# Amino acid and cofactor levels in Escherichia coli crp mutant populations after adaptive evolution on glucose

An Escherichia coli K-12 MG1655 strain lacking the global regulator CRP grows poorly on glucose. Five populations derived from it were adaptively evolved in glucose minimal medium with MOPS and compared with the unevolved crp mutant, all grown aerobically in a bioreactor and sampled in exponential phase. Amino acids, NAD+ and NADPH were measured by HILIC LC-MS in positive mode against a 13C-labelled internal standard.

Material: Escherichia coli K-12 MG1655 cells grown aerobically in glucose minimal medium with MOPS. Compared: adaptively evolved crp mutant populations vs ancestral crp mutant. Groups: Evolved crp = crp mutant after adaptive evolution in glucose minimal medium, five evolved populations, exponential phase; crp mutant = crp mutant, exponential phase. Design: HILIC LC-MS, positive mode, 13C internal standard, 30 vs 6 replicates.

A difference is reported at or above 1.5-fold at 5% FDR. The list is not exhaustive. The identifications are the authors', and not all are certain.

Of 21 compounds tested, 1 was higher and 1 lower in “Evolved crp” than in “crp mutant”.

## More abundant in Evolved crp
molecule	fold	replicates_agreeing	q
Methionine	1.6-fold	30/30	0.008

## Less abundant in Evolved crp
compound	fold	replicates_agreeing	q
Valine	2.3-fold	30/30	8e-11

Methionine is higher and valine lower in the evolved populations. The five populations are treated as one group, so differences between individual evolved lines are averaged out. Each strain's replicates are three biological cultures, each measured twice.